**cec-1 (Chromo domain-containing protein cec-1), Caenorhabditis elegans**

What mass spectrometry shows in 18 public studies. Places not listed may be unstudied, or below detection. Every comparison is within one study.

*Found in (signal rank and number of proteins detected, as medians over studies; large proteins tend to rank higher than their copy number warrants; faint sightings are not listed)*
* dauer larva  rank 1400 of 3100 (1 study)
* whole worm  rank 950 of 1400 (1 study)
* embryo  rank 1100 of 1900 (1 study)
* whole organism  rank 1800 of 4500 (5 studies, 940 to 2300)
* young adult  rank 2100 of 5200 (2 studies, 1400 to 2800)
* whole animal  rank 2400 of 5200 (2 studies, 1900 to 3000)
* gravid adult  rank 2200 of 3400 (1 study)
* larva  rank 2200 of 3300 (1 study)
* L4 larva  rank 3100 of 6000 (1 study)
* whole body  rank 3000 of 5200 (4 studies, 760 to 4200)

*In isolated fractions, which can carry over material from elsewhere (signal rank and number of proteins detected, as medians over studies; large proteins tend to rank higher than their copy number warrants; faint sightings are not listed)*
* whole-animal lysate, soluble fraction  rank 580 of 4000 (1 study)

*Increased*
* whole Caenorhabditis elegans worms; ufd-3 mutant vs wild type: 1.7-fold (n=3)

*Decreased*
* whole daf-2(e1370) mutant Caenorhabditis elegans larvae; L3 larvae (exiting dauer) vs dauer larvae: 3.9-fold (n=3)
* whole adult C. elegans worms; daf-2(e1370) vs wild type, both at day 15 of adulthood: 1.9-fold (n=4)